## Bos taurus NOL10, Nucleolar protein 10

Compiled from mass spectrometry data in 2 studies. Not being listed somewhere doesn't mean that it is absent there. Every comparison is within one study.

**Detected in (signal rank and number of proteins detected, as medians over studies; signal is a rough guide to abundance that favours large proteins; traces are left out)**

  myoblasts: no. 1800 of 4800 (1 study)
  MDBK cells (Bos taurus with Caprine alphaherpesvirus 1): no. 1900 of 3100 (1 study)
  MDBK cells: no. 1900 of 3100 (1 study)

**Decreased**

  primary bovine myoblast lines derived from skeletal muscle and expanded in culture | conventional differentiation medium vs undifferentiated myoblasts in myoblast medium | 1.4x (n=2)